gloC, Hydroxyacylglutathione hydrolase GloC, Escherichia coli

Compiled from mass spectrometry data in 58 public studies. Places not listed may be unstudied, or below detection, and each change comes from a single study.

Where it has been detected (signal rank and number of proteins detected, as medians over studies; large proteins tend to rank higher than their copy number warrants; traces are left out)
• cultured cells (Escherichia coli with Escherichia phage hildybeyeler)	#670 of 2400 (1 study)
• cultured cells (Escherichia coli with Piromyces finnis)	#590 of 1600 (1 study)
• biofilm	#800 of 2100 (2 studies, 650 to 950)
• cultured cells	#820 of 1900 (50 studies, middle half 620 to 1100)
• adhered cells	#660 of 1000 (1 study)
• cultured cells (Escherichia coli with Escherichia virus T7)	#1300 of 2700 (1 study)

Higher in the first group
• early stationary phase vs exponential phase — OOPS interphase (protein-RNA adducts) from UV-cross-linked Escherichia coli K-12 DH5α cells grown in M9LB medium — 1.4-fold (n=3)
• sdsR deletion vs wild type — Escherichia coli K-12 MG1655 cells grown in Gutnick minimal medium and nitrogen-starved for 24 h — 1.5-fold (n=3)
• hfq deletion vs wild type — Escherichia coli K-12 MG1655 cells grown in Gutnick minimal medium and nitrogen-starved for 24 h — 1.4-fold (n=3)
• 5x rnpA49 amplification vs rnpA49 parent, both at 30 C — Escherichia coli K-12 MG1655 cultures — 1.3-fold (n=2)
• 0.95 mM glyphosate from start (chronic) vs vehicle control — Escherichia coli K-12 MG1655 cultures in minimal medium — 1.5-fold (n=3)

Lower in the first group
• periplasmic hGH production (DsbA signal peptide) vs empty vector — Escherichia coli W3110 Δrha cells carrying a rhamnose-inducible expression vector, grown in LB — quantified only in empty vector (n=3)
• periplasmic hGH production (OmpA signal peptide) vs empty vector — Escherichia coli W3110 Δrha cells carrying a rhamnose-inducible expression vector, grown in LB — 5.2-fold (n=3)
• 90 min outgrowth vs stationary phase (0 min) — Escherichia coli K-12 cells growing in LB — 1.9-fold (n=2)
• corramycin (0.125x MIC) vs DMSO — Escherichia coli ATCC 25922 cells grown in LB to early stationary phase — 1.5-fold (n=4)